## HTRA2 PDZ domain-containing protein in Felis catus

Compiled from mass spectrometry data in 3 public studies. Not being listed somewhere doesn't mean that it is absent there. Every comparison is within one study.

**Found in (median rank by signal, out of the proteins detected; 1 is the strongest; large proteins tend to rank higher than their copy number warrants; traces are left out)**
oocytes  rank 820 of 3200 (1 study)
brain  rank 640 of 1300 (1 study)
renal cortex  rank 1600 of 2600 (1 study)